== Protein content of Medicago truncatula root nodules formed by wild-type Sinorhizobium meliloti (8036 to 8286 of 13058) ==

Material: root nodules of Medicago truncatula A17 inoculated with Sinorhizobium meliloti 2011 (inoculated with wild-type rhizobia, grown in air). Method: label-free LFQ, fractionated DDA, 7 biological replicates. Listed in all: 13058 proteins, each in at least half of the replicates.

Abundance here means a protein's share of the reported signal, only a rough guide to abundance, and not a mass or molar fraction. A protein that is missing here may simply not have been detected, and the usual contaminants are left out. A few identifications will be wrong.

Id	Protein id	Protein	Organism	Abundance (ppm)	Seen in
ispA	ispA	putative geranyltranstransferase	Sinorhizobium meliloti	13	7/7
CYCLOPS	A7TUE1	Protein CYCLOPS	Medicago truncatula	12	7/7
pdxA2	pdxA2	4-hydroxythreonine-4-phosphate dehydrogenase 2,4-(phosphohydroxy)-L-threonine dehydrogenase 2,pyridoxal phosphate biosynthetic protein PdxA	Sinorhizobium meliloti	12	7/7
25486616	A0A072V7B9	Receptor-like kinase plant	Medicago truncatula	12	7/7
11446047	G7JD16	Adenosylmethionine-8-amino-7-oxononanoate transaminase	Medicago truncatula	12	7/7
A0A072VMI1	A0A072VMI1	Pleckstrin-like (PH) and lipid-binding START domain protein	Medicago truncatula	12	7/7
cyaH	cyaH	Adenylate/guanylate cyclase	Sinorhizobium meliloti	12	6/7
25482083	A0A072VDG5	Plant-specific B3-DNA-binding domain protein	Medicago truncatula	12	7/7
25487199	A0A072VK73	NAD/NADH kinase family protein	Medicago truncatula	12	7/7
ID:35965962	ID:35965962	putative transmembrane protein	Sinorhizobium meliloti	12	6/7
pabB	pabB	Putative para-aminobenzoate synthase component 1	Sinorhizobium meliloti	12	7/7
11438939	G7J7D9	Endoglucanase	Medicago truncatula	12	7/7
deoB	deoB	putative phosphopentomutase	Sinorhizobium meliloti	12	7/7
A0A072UA52	A0A072UA52	Helicase/SANT-associated, DNA-binding protein, putative	Medicago truncatula	12	7/7
MTR_3g015080	G7IVV5	Terpene synthase, putative	Medicago truncatula	12	7/7
25501522	A0A072U350	Histone-lysine N-methyltransferase, suvh protein, putative	Medicago truncatula	12	7/7
25501976	A0A072U550	Beta-1,4-xylosyltransferase IRX10L-like protein, putative	Medicago truncatula	12	7/7
G7JN01	G7JN01	Group 1 family glycosyltransferase	Medicago truncatula	12	7/7
25496993	A0A072UBN3	Glucan endo-1,3-beta-glucosidase-like protein	Medicago truncatula	12	7/7
11419731	G7IDV8	WD domain, G-beta repeat protein	Medicago truncatula	12	7/7
ID:35966326	ID:35966326	putative transmembrane protein	Sinorhizobium meliloti	12	7/7
MTR_6g044562	A0A072UJR7	Nodule Cysteine-Rich (NCR) secreted peptide	Medicago truncatula	12	7/7
G7K834	G7K834	Putative transcription regulator SWI/SNF-BAF60b family	Medicago truncatula	12	7/7
11440795	G7JFH6	Putative transcription factor WD40-like family	Medicago truncatula	12	7/7
ID:35934742	ID:35934742	Putative transcriptional regulator	Sinorhizobium meliloti	12	6/7
11425000	G7J2M4	Cyclin-dependent kinase	Medicago truncatula	12	7/7
birA	birA	putative biotin--[acetyl-CoA-carboxylase] synthetase	Sinorhizobium meliloti	12	7/7
11422205	Q2HRI0	2-oxoglutarate-dependent dioxygenase	Medicago truncatula	12	7/7
G7JGG3	G7JGG3	AT-hook motif nuclear-localized protein	Medicago truncatula	12	7/7
VPY	D3J162	Protein VAPYRIN	Medicago truncatula	12	7/7
11417468	G7IMT1	Serine/threonine phosphatase family, 2C domain protein	Medicago truncatula	12	7/7
11417147	G7KLT7	Membrane-anchored ubiquitin-fold protein	Medicago truncatula	12	7/7
25486443	A0A072VH83	Chitinase	Medicago truncatula	12	6/7
MTR_4g081410	A0A072UM24	Formin-like protein	Medicago truncatula	12	7/7
G7L191	G7L191	Putative transcription factor WD40-like family	Medicago truncatula	12	7/7
11439289	G7KSV1	Proline dehydrogenase	Medicago truncatula	12	7/7
MTR_8g023445	A0A072TMT8	DNA-directed RNA polymerase subunit beta	Medicago truncatula	12	7/7
A0A072TSW4	A0A072TSW4	Cytokinin receptor histidine kinase	Medicago truncatula	12	7/7
G7ITV3	G7ITV3	Cellulose synthase H1-like protein	Medicago truncatula	12	7/7
25483637	A0A072VJQ7	RNA polymerase II subunit B1 CTD phosphatase RPAP2, putative	Medicago truncatula	12	7/7
G7L780	G7L780	NAD(P)-binding rossmann-fold protein	Medicago truncatula	12	7/7
A0A072UI74	A0A072UI74	Protein SCAR	Medicago truncatula	12	7/7
25485683	A0A072VRQ7	Chromatin remodeling protein	Medicago truncatula	12	7/7
25494055	A0A072V2C0	Transcription factor	Medicago truncatula	12	7/7
G7K577	G7K577	Transducin family protein/WD-40 repeat protein	Medicago truncatula	12	7/7
11411481	G7JWS4	Cobalamin biosynthesis protein	Medicago truncatula	12	7/7
25491976	A0A072UUH4	Putative nucleic acid-binding protein	Medicago truncatula	12	7/7
G7JRN6	G7JRN6	Cinnamoyl-CoA reductase-like protein	Medicago truncatula	12	7/7
G7K0T2	G7K0T2	ATP-dependent zinc metalloprotease FTSH protein	Medicago truncatula	12	7/7
A0A072V2V8	A0A072V2V8	DENN (AEX-3) domain protein	Medicago truncatula	12	7/7
ID:35968668	ID:35968668	Transcription regulator GntR family	Sinorhizobium meliloti	12	7/7
ID:35935215	ID:35935215	hypothetical protein	Sinorhizobium meliloti	12	6/7
A0A072V6S4	A0A072V6S4	Malectin/receptor-like kinase family protein	Medicago truncatula	12	7/7
ID:35973422	ID:35973422	MFS-type transport protein	Sinorhizobium meliloti	12	7/7
11424997	G8A1N5	Chromosome condensation regulator RCC1 repeat protein	Medicago truncatula	12	7/7
MTR_7g022400	G7KUS1	Putative ribosomal protein L10P	Medicago truncatula	12	7/7
phoR	phoR	putative phosphate regulon sensor histidine kinase transmembrane protein	Sinorhizobium meliloti	12	7/7
25489333	A0A072UZ65	NAD(P)-binding rossmann-fold protein	Medicago truncatula	12	7/7
TOP6A	A0A072VLK1	DNA topoisomerase 6 subunit A	Medicago truncatula	12	7/7
11423304	G7I8A4	NADP-dependent glyceraldehyde-3-phosphate dehydrogenase	Medicago truncatula	12	7/7
25480323	A0A072TT30	Pentatricopeptide (PPR) repeat protein	Medicago truncatula	12	5/7
11435263	G7L4W3	HEAT repeat 7A-like protein	Medicago truncatula	12	7/7
A0A072USZ7	A0A072USZ7	Endo-1,3-1,4-beta-D-glucanase-like protein	Medicago truncatula	12	7/7
rhaS	rhaS	ABC transporter,periplasmic rhamnose binding protein	Sinorhizobium meliloti	12	7/7
11438028	G7IXR9	Putative CRAL-TRIO lipid binding domain, CRAL/TRIO domain-containing protein	Medicago truncatula	12	7/7
11418657	G7I700	IDS4-like protein	Medicago truncatula	12	7/7
25499355	B7FMI2	Putative ribosomal protein S6	Medicago truncatula	12	7/7
11411118	G7KU47	SEC14 cytosolic factor family protein	Medicago truncatula	12	7/7
MTR_8g074880	G7LB39	Prolyl 4-hydroxylase alpha-like protein	Medicago truncatula	12	6/7
ID:35968089	ID:35968089	hypothetical protein,signal peptide	Sinorhizobium meliloti	12	7/7
A0A072VGM3	A0A072VGM3	CW-type zinc-finger protein	Medicago truncatula	12	7/7
25485030	A0A072VZY7	Hypoxanthine phosphoribosyltransferase	Medicago truncatula	12	6/7
11443345	G7IP50	Dopamine beta-monooxygenase, putative	Medicago truncatula	12	7/7
A0A072UD33	A0A072UD33	Mitochondrial Rho GTPase	Medicago truncatula	12	7/7
A0A072UQ84	A0A072UQ84	Calmodulin-binding transcription activator 1	Medicago truncatula	12	7/7
11442328	G7KEI7	Putative Red chlorophyll catabolite reductase	Medicago truncatula	12	7/7
A0A072UXR2	A0A072UXR2	Exostosin family protein	Medicago truncatula	12	7/7
25479775	G7KHF7	50S ribosomal protein L20	Medicago truncatula	12	7/7
ID:35973075	ID:35973075	Glutamine amidotransferase	Sinorhizobium meliloti	12	7/7
25493354	G8A1B3	Reticuline oxidase-like protein	Medicago truncatula	12	7/7
G7J0A6	G7J0A6	Phospholipid-transporting ATPase	Medicago truncatula	12	7/7
11409913	G7JWE1	Putative Ecd family protein	Medicago truncatula	12	7/7
25487511	A0A072VB05	MORN domain protein	Medicago truncatula	12	7/7
MTR_1g094010	G7I4Z4	Phosphoenolpyruvate carboxylase	Medicago truncatula	12	7/7
11409743	G7JB71	Arginyl-tRNA--protein transferase	Medicago truncatula	12	7/7
11426658	G7JZ41	Purple acid phosphatase	Medicago truncatula	12	7/7
11417095	A2Q660	Chaperone DnaJ-domain protein	Medicago truncatula	12	7/7
ID:35967707	ID:35967707	putative ABC transporter	Sinorhizobium meliloti	12	7/7
MTR_2g022540	A0A072V628	Transmembrane protein, putative	Medicago truncatula	12	7/7
25488887	A0A072UV79	2OG-Fe(II) oxygenase family oxidoreductase	Medicago truncatula	12	7/7
11421339	G7I2L8	PWWP domain protein	Medicago truncatula	12	7/7
11414460	G7JF02	Phosphatidylinositol 3-and 4-kinase	Medicago truncatula	12	7/7
A0A072US01	A0A072US01	Structural maintenance of chromosomes domain protein	Medicago truncatula	12	7/7
ID:35920514	ID:35920514	hypothetical protein	Sinorhizobium meliloti	12	7/7
Q2HW59	Q2HW59	Cellular retinaldehyde-binding/triple function, C-terminal	Medicago truncatula	12	7/7
11414826	G7J659	MKS1-like protein	Medicago truncatula	12	7/7
11409460	G7K058	2-phytyl-1,4-beta-naphthoquinone methyltransferase, chloroplastic	Medicago truncatula	12	7/7
ID:35968734	ID:35968734	putative transmembrane protein	Sinorhizobium meliloti	12	7/7
25502425	A0A072TPI6	Lipid transfer protein	Medicago truncatula	12	7/7
25487536	A0A072VAB6	Aldo/keto reductase family oxidoreductase	Medicago truncatula	12	7/7
11439813	G7L283	Putative transcription factor TCP family	Medicago truncatula	12	6/7
gntB	gntB	TRAP-type large permease component,required for growth on gluconate	Sinorhizobium meliloti	12	6/7
MTR_4g128690	G7JD22	Flavonoid 3-O-glucosyltransferase	Medicago truncatula	12	7/7
25482360	A0A072VQL7	Abscisic acid receptor PYL9-like protein	Medicago truncatula	12	7/7
11425451	G7IJ66	Zinc ion-binding protein	Medicago truncatula	12	7/7
ID:35968625	ID:35968625	Sugar-binding periplasmic protein precursor	Sinorhizobium meliloti	12	7/7
ID:35968759	ID:35968759	putative signal peptide protein	Sinorhizobium meliloti	12	7/7
G7IFT9	G7IFT9	Vesicle transporter Sec20, putative	Medicago truncatula	12	7/7
25498586	A0A072UAY8	Aldo/keto reductase family oxidoreductase	Medicago truncatula	12	7/7
A0A072V8Z9	A0A072V8Z9	2OG-Fe(II) oxygenase family oxidoreductase	Medicago truncatula	12	7/7
gdhA	gdhA	NADP-specific glutamate dehydrogenase	Sinorhizobium meliloti	12	7/7
G7KB18	G7KB18	BZIP transcription factor	Medicago truncatula	12	7/7
G7L2P6	G7L2P6	RNA polymerase II-binding domain protein	Medicago truncatula	12	7/7
11405157	G7JZG8	Putative mitochondrial carrier protein	Medicago truncatula	12	7/7
MTR_7g071310	G7KV27	Nodule Cysteine-Rich (NCR) secreted peptide	Medicago truncatula	12	7/7
11427740	G7IRM9	Equilibrative nucleoside transporter 6	Medicago truncatula	12	6/7
25498476	I3SLM4	Kinase 1B	Medicago truncatula	12	7/7
11413408	G7JF90	Putative thioredoxin-like, peroxiredoxin-like FAM213/AAED1 protein	Medicago truncatula	12	7/7
25495295	A0A072U6J8	ABC transporter B family protein	Medicago truncatula	12	7/7
ID:35937326	ID:35937326	putative oxidoreductase	Sinorhizobium meliloti	12	7/7
11446808	Q2HTT4	Protein kinase	Medicago truncatula	12	7/7
MTR_8g077150	A0A072TSP6	Chaperone DnaJ-domain protein, putative	Medicago truncatula	12	7/7
ID:35938216	ID:35938216	Alkanesulfonate monooxygenase	Sinorhizobium meliloti	12	7/7
11427451	G7LBD0	Alkaline/neutral invertase	Medicago truncatula	12	7/7
25482020	A0A072VDU8	Endo-1,4-beta-xylanase A-like protein	Medicago truncatula	12	7/7
cobA	cobA	putative uroporphyrin-III C-methyltransferase	Sinorhizobium meliloti	12	7/7
ID:35917639	ID:35917639	Nucleoside-diphosphate-sugar epimerase	Sinorhizobium meliloti	12	7/7
A0A072VRL0	A0A072VRL0	DnaJ heat shock amino-terminal domain protein	Medicago truncatula	12	7/7
25495574	G7ZZ54	Isoprenylcysteine alpha-carbonyl methylesterase ICME protein	Medicago truncatula	12	7/7
rsmG	rsmG	putative ribosomal RNA small subunit methyltransferase G	Sinorhizobium meliloti	12	7/7
11433227	G7J7D8	50S ribosomal protein L11P	Medicago truncatula	12	7/7
11414512	G7I9Z4	Uncharacterized protein	Medicago truncatula	12	7/7
25482354	A0A072VEI5	Fertilization-independent endosperm protein	Medicago truncatula	12	7/7
11433679	G7J435	Phosphoenolpyruvate carboxykinase	Medicago truncatula	12	7/7
yqgF	yqgF	Putative Holliday junction resolvase	Sinorhizobium meliloti	12	7/7
11425772	G7L1R5	Alpha/beta fold hydrolase	Medicago truncatula	12	7/7
ID:35968268	ID:35968268	Putative dimethylglycine dehydrogenase	Sinorhizobium meliloti	12	7/7
MTR_5g094530	G7K4E5	(E)-beta-caryophyllene synthase	Medicago truncatula	12	6/7
25501970	I3S6X5	Putative flavinator of succinate dehydrogenase	Medicago truncatula	12	7/7
hsdR	hsdR	Putative type I restriction enzyme R	Sinorhizobium meliloti	12	7/7
11443334	G7ILT6	Transmembrane-like protein	Medicago truncatula	12	6/7
25486439	A0A072V798	Integral membrane protein	Medicago truncatula	12	7/7
MTR_8g024320	A0A072TMX5	Transducin family protein/WD-40 repeat protein	Medicago truncatula	12	7/7
ID:35916766	ID:35916766	Transcriptional regulator,LysR family	Sinorhizobium meliloti	12	7/7
ID:35968468	ID:35968468	Sensor histidine kinase	Sinorhizobium meliloti	12	7/7
ftsZ1	ftsZ1	Cell division protein	Sinorhizobium meliloti	12	7/7
25482640	A0A072VFZ2	2OG-Fe(II) oxygenase family oxidoreductase	Medicago truncatula	12	7/7
25499330	A0A072U2X2	Myb/SANT-like DNA-binding domain protein	Medicago truncatula	12	7/7
11423366	G7JBQ7	PsbP domain protein	Medicago truncatula	12	7/7
25492685	A0A072ULY1	Putative HAUS augmin-like complex subunit 2	Medicago truncatula	12	7/7
A0A072V310	A0A072V310	Uroporphyrinogen-III synthase	Medicago truncatula	12	7/7
MTR_2g011640	A0A072V582	Serine/Threonine-kinase abkC-like protein, putative	Medicago truncatula	12	7/7
G7LB15	G7LB15	Glutathione S-transferase, amino-terminal domain protein	Medicago truncatula	12	7/7
G7IJ71	G7IJ71	Receptor-like kinase	Medicago truncatula	12	7/7
G7LDP5	G7LDP5	Suppressor-of-white-APricot splicing regulator	Medicago truncatula	12	7/7
25497892	A0A072U8B1	GDSL-like lipase/acylhydrolase	Medicago truncatula	12	7/7
A0A072VW14	A0A072VW14	IQ calmodulin-binding motif protein	Medicago truncatula	12	7/7
25491154	A0A072V1Y3	Putative sterile alpha motif/pointed domain-containing protein	Medicago truncatula	12	7/7
A0A072TUJ6	A0A072TUJ6	RNA 3-terminal phosphate cyclase-like protein, putative	Medicago truncatula	12	7/7
25502432	A0A072TR50	Putative transcription factor C3H family	Medicago truncatula	12	7/7
MTR_6g093060	A0A072UCU5	Transducin/WD40 repeat protein	Medicago truncatula	12	7/7
11421655	A2Q3F1	Cornichon	Medicago truncatula	12	4/7
11430739	G7KS07	Kanadaptin-like protein	Medicago truncatula	12	7/7
25485092	A0A072W093	Transmembrane protein 161AB, putative	Medicago truncatula	12	7/7
11444885	G7JPT7	CASP-like protein	Medicago truncatula	12	7/7
11433081	Q2HUC0	Protein MAK16 homolog	Medicago truncatula	12	7/7
11440909	G7JUR4	Putative transcription factor C3H family	Medicago truncatula	12	7/7
A0A072TNM1	A0A072TNM1	3-methyl-2-oxobutanoate hydroxymethyltransferase	Medicago truncatula	12	7/7
11410061	G7IAA4	ABC transporter I family protein	Medicago truncatula	12	7/7
11406747	G7LGE0	Phosphoglycerate mutase	Medicago truncatula	12	7/7
ID:35936515	ID:35936515	Putative ABC transporter	Sinorhizobium meliloti	12	7/7
11438512	G7JAP8	Sugar porter (SP) family MFS transporter	Medicago truncatula	12	6/7
MTR_8g075040	G7LB54	ABC transporter family F protein PpABCF protein	Medicago truncatula	12	7/7
11412528	G7KNQ1	Putative oxidoreductase	Medicago truncatula	12	7/7
11415571	G7JYY3	Armadillo repeat only protein	Medicago truncatula	12	7/7
mnmG	mnmG	putative tRNA uridine 5-carboxymethylaminomethyl modification enzyme	Sinorhizobium meliloti	12	7/7
MTR_5g047260	G7JY63	Four ACT domain ACT domain protein which protein	Medicago truncatula	12	7/7
11424955	G7LED0	Asparagine-tRNA ligase	Medicago truncatula	12	7/7
11445948	G7JVY2	Papain family cysteine protease	Medicago truncatula	12	7/7
A0A072UM36	A0A072UM36	DNA-binding protein RHL1, putative	Medicago truncatula	12	7/7
perM	perM	Putative permease	Sinorhizobium meliloti	12	6/7
G7JVE0	G7JVE0	Putative replication factor A protein	Medicago truncatula	12	7/7
I3SHR4	I3SHR4	Transmembrane protein, putative	Medicago truncatula	12	7/7
25495425	A0A072U6Y0	Alpha-1,4-glucan-protein synthase	Medicago truncatula	12	7/7
gfa	gfa	Glutathione-dependent formaldehyde-activating enzyme	Sinorhizobium meliloti	12	6/7
11440789	G7JD53	Putative non-specific protein-tyrosine kinase RLK-Pelle-RLCK-XV family	Medicago truncatula	12	7/7
11418724	G7KPZ5	Protein resurrection protein, putative	Medicago truncatula	12	7/7
11436362	G7IME0	D-glycerate 3-kinase	Medicago truncatula	12	7/7
ID:35973217	ID:35973217	Putative acetyltransferase	Sinorhizobium meliloti	12	7/7
ID:35916312	ID:35916312	Hypothetical protein	Sinorhizobium meliloti	12	7/7
ID:35935070	ID:35935070	Hypothetical protein	Sinorhizobium meliloti	12	7/7
ID:35916254	ID:35916254	Hypothetical protein	Sinorhizobium meliloti	12	6/7
ID:35967607	ID:35967607	hypothetical protein	Sinorhizobium meliloti	12	7/7
MTR_2g079310	A0A072VAA8	DUF2921 family protein	Medicago truncatula	12	7/7
11410825	G7JCS1	Glycosyltransferase	Medicago truncatula	12	7/7
ID:35967750	ID:35967750	Hypothetical protein	Sinorhizobium meliloti	12	7/7
25482524	A0A072VG62	Putative tRNA:m(4)X modification enzyme	Medicago truncatula	12	7/7
rluB	rluB	Putative ribosomal large subunit pseudouridine synthase B	Sinorhizobium meliloti	12	7/7
11433864	G7INV8	Potassium transporter	Medicago truncatula	12	7/7
11426558	G7IV74	Uncharacterized protein	Medicago truncatula	12	7/7
A2Q6F8	A2Q6F8	AAA ATPase, central region	Medicago truncatula	12	7/7
11415327	G7I8G5	Methylenetetrahydrofolate dehydrogenase	Medicago truncatula	12	7/7
G7KTS4	G7KTS4	Phosphatase 2C family protein	Medicago truncatula	12	7/7
25494608	A0A072UEA2	DUF1262 family protein	Medicago truncatula	12	7/7
11442995	G7KMU3	Kunitz type trypsin inhibitor / Alpha-fucosidase	Medicago truncatula	12	7/7
MTR_5g044720	G7JY02	UPF0420 C16orf58-like protein	Medicago truncatula	12	7/7
ID:35919787	ID:35919787	ABC transporter,periplasmic solute-binding protein	Sinorhizobium meliloti	12	7/7
MTR_7g069610	G7KSC2	BAG family molecular chaperone regulator	Medicago truncatula	12	7/7
A0A072V106	A0A072V106	Wound-responsive family protein	Medicago truncatula	12	7/7
MTR_3g105925	G7J9T9	Putative exosome-associated factor Rrp47/DNA strand repair C1D	Medicago truncatula	12	7/7
11425020	G7K7G9	Centromere/kinetochore zw10-like protein	Medicago truncatula	12	7/7
25483894	A0A072VKZ4	Ethylene-responsive kinase	Medicago truncatula	12	7/7
amiD	amiD	putative N-acetylmuramoyl-L-alanine amidase	Sinorhizobium meliloti	12	7/7
11407282	G7LB10	ATP-dependent zinc metalloprotease FTSH protein	Medicago truncatula	12	7/7
11437037	G7KCZ1	Polygalacturonase/glycoside hydrolase family protein	Medicago truncatula	12	7/7
A0A072VX18	A0A072VX18	R3H-associated amino-terminal domain protein	Medicago truncatula	12	7/7
25497467	A0A072TWJ8	Apoptosis antagonizing transcription factor	Medicago truncatula	12	7/7
25498433	A0A072UAI2	Transmembrane protein, putative	Medicago truncatula	12	6/7
11446988	G7JPP9	Acyl-CoA thioesterase, putative	Medicago truncatula	12	7/7
MTR_3g020980	G7IW98	Nodule Cysteine-Rich (NCR) secreted peptide	Medicago truncatula	12	5/7
G7IP42	G7IP42	Beta-1,3-galactosyltransferase-like protein	Medicago truncatula	12	7/7
11435628	B7FKU8	50S ribosomal protein L19-2	Medicago truncatula	12	7/7
A0A072UQ86	A0A072UQ86	Geranylgeranyl pyrophosphate synthase	Medicago truncatula	12	7/7
A0A072W108	A0A072W108	Cysteine-rich RLK (Receptor-like kinase) protein	Medicago truncatula	12	7/7
MTR_1g107435	A0A072VQM3	DUF1168 family protein	Medicago truncatula	12	6/7
11409553	G7K769	Disease resistance protein RGA3	Medicago truncatula	12	7/7
11419688	G7KJZ1	ABC transporter B family protein	Medicago truncatula	12	7/7
G7I948	G7I948	Nudix hydrolase-like protein	Medicago truncatula	12	7/7
tolR	tolR	Putative transport transmembrane protein	Sinorhizobium meliloti	12	7/7
MTR_2g102430	G7IMD2	BRCT domain DNA repair protein	Medicago truncatula	12	7/7
A0A072VEK9	A0A072VEK9	Alpha/beta-hydrolase family-like protein	Medicago truncatula	12	7/7
11426971	G7KQF7	Mediator of RNA polymerase II transcription subunit 4	Medicago truncatula	12	7/7
11427944	G7IYD9	Deoxyribonucleoside kinase	Medicago truncatula	12	7/7
MTR_3g111870	A0A072V3A5	Cytosolic purine 5-nucleotidase	Medicago truncatula	12	7/7
G7IY17	G7IY17	Putative HAUS augmin-like complex subunit 4	Medicago truncatula	12	7/7
25484640	A0A072VNM4	Putative transcription factor bHLH family	Medicago truncatula	12	7/7
11416103	G7JXV9	1-acyl-sn-glycerol-3-phosphate acyltransferase	Medicago truncatula	12	7/7
11426557	G7IV73	Plant/F17O14-7 protein	Medicago truncatula	12	7/7
25489120	A0A072V7A1	50S ribosomal protein L19-2	Medicago truncatula	12	6/7
25500721	G8A083	Core histone H2A/H2B/H3/H4	Medicago truncatula	12	6/7
iatP	iatP	Putative myo-inositol ABC transporter,permease component	Sinorhizobium meliloti	12	6/7
25494533	A0A072UNS2	Allyl alcohol dehydrogenase-like protein	Medicago truncatula	12	7/7
rsiA2	rsiA2	Anti-sigma factor	Sinorhizobium meliloti	12	7/7
11412383	G7L9Q3	N6-adenosine-methyltransferase MT-A70-like protein	Medicago truncatula	12	7/7
sqdB	sqdB	UDP-sulfoquinovose synthase	Sinorhizobium meliloti	12	7/7
25494997	G7KF20	Gamma-glutamylcyclotransferase family protein	Medicago truncatula	12	7/7
11427063	G7KX98	Putative tumor suppressing sub-chromosomal transferable candidate 4	Medicago truncatula	12	7/7
ID:35968104	ID:35968104	putative signal peptide protein	Sinorhizobium meliloti	12	5/7
25496025	A0A072U7N8	ABC transporter family protein	Medicago truncatula	12	7/7
25495417	A0A072U628	Putative mitochondrial carrier protein	Medicago truncatula	12	7/7
SEO-F1	A8C978	Putative sieve element occlusion	Medicago truncatula	12	7/7